## Homo sapiens ST3GAL2 – CMP-N-acetylneuraminate-beta-galactosamide-alpha-2,3-sialyltransferase 2 [Q16842]

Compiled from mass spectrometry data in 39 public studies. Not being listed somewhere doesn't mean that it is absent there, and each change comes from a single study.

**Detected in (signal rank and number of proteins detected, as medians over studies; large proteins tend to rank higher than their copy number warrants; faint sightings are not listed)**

RCC4 cells; #870 of 6300 (1 study)
blastocyst; #2900 of 5800 (1 study)
cortical organoids; #3400 of 6100 (1 study)
induced hepatocytes; #3500 of 5900 (1 study)
HEL cells; #3400 of 5500 (1 study)
Huh7 cells; #4900 of 9800 (3 studies, 3200 to 6900)
K562 cells; #4500 of 7500 (8 studies, middle half 2900 to 5300)
CD4+ T cells; #4700 of 7700 (1 study)
MEG-01 cells; #4900 of 7400 (1 study)
melanoma cells; #5000 of 7400 (1 study)
IMR-90 cells; #5800 of 8800 (1 study)
MDA-MB-231 cells; #6200 of 9400 (1 study)
HEK293 cells; #6000 of 8700 (1 study)
D283 Med cells; #6300 of 9600 (1 study)
iPSC-derived cardiomyocytes; #7200 of 11000 (1 study)

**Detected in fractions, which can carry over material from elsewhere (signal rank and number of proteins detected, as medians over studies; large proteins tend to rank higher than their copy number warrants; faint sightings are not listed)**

A549 cells, early endosomes (Homo sapiens with Influenza A virus); #1700 of 7400 (1 study)

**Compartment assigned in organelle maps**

lysosome (UniProt gives Golgi and secreted); U2OS cells
nucleus (UniProt gives Golgi and secreted); NCI-H1568 cells

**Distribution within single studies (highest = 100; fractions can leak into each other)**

MDA-MB-157 cells 100, HCC1143 cells 42, CAL-51 cells 36, SUM149PT cells 34, down to MCF7 cells 20
CCRF-SB cells 100, COG-LL-356h cells 84, COG-LL-332h cells 84, COG-LL-317 cells 80, down to COG-LL-394h cells 27
K562 cells 100, NCI-H1975 cells 31, NCI-H2030 cells 21, SK-MEL-147 cells 17, down to SK-MEL-2 cells 13
fractions of MDA-MB-231 cells: motile vesicles 100, large extracellular vesicles 59, small extracellular vesicles 45, blebbisomes 33

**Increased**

osteogenic induction for 14 days vs growth medium (day 0), mock control cells [human ASC/TERT1 adipose-derived mesenchymal stem cells carrying an empty vector]: 1.8× (n=3)
induced hepatocytes vs iPSCs, both control [induced hepatocytes differentiated from human iPSCs in culture vs human induced pluripotent stem cells]: 2.3× (n=5)
Ngn2-induced neurons (18 days) vs hiPSCs [human hiPSC-derived Ngn2-induced neurons vs human hiPSCs]: 3.5× (n=2)
day 1 vs day 0 of neuronal differentiation [H9 human embryonic stem cells differentiating into induced neurons by NGN2 induction]: 1.5× (n=2)
day 2 vs day 0 of neuronal differentiation [H9 human embryonic stem cells differentiating into induced neurons by NGN2 induction]: 1.8× (n=2)
day 4 vs day 0 of neuronal differentiation [H9 human embryonic stem cells differentiating into induced neurons by NGN2 induction]: 1.7× (n=2)
day 6 vs day 0 of neuronal differentiation [H9 human embryonic stem cells differentiating into induced neurons by NGN2 induction]: 1.9× (n=2); this study has 3 more such comparisons
day 14 of neuronal induction vs undifferentiated iPSCs [human iPSC-derived cells carrying doxycycline-inducible NGN2, cultured feeder-free]: 1.5× (n=3)
iPSC-derived endothelial cells (day 21) vs undifferentiated iPSCs [human iPSC-derived endothelial cells vs human induced pluripotent stem cells]: 2.5× (n=3)
LPS (24 h) vs unstimulated [human iPSC-derived macrophages (KOLF2 line) differentiated in culture]: 1.7× (n=3)
ATP6V1E1 knockdown vs non-targeting control [lysosomes isolated by Lyso-IP from human K562 CRISPRi cells (total lysosomal extract)]: 1.5× (n=3)
imatinib-resistant ImR vs parental K562, both drug-free [human K562 chronic myeloid leukemia cells and their imatinib-resistant derivative ImR]: 1.3× (n=4)

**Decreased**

5 uM brequinar (7 days) vs DMSO [human PaTu-8902 pancreatic cancer cells]: 1.9× (n=3)
differentiation for 10 days vs undifferentiated, wild type [human SH-SY5Y neuroblastoma cells]: 1.5× (n=3)

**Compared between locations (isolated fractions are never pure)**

late vs early endosomes, infected without amphotericin B [Homo sapiens A549 cells]: 2.7× lower (n=3)
MoVes vs small EVs [extracellular vesicles from human MDA-MB-231 breast cancer cells]: 2.2× higher (n=3)